## High versus normal glucose in wild-type human HepG2 hepatoma cells

Wild-type HepG2 cells, a human hepatoblastoma line used to model hepatocytes, were grown for three weeks in DMEM containing either 4.5 g/l glucose to mimic hyperglycemia or 1 g/l glucose for normoglycemia. Whole-cell proteomes were then compared by label-free mass spectrometry. The comparison was part of a study of how the mitochondrial protein MIC26 shapes metabolic adaptation to excess glucose.

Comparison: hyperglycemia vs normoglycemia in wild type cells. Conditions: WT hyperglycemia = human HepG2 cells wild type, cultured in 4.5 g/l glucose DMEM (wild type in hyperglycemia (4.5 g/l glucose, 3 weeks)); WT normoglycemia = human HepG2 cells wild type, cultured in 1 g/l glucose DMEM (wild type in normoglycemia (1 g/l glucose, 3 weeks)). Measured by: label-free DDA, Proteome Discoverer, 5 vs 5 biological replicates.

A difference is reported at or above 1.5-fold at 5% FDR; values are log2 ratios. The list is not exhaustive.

Of 3460 proteins tested, none was higher and 1 lower in “WT hyperglycemia” than in “WT normoglycemia”.

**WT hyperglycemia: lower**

| Symbol | Accession | Log2 fold change | Consistent replicates |
| --- | --- | --- | --- |
| MAP1LC3B | Q9GZQ8 | -6.2 | 4/4 |

The autophagosome marker LC3B (MAP1LC3B) is far lower in high glucose. A smaller drop occurs in MIC26-knockout cells.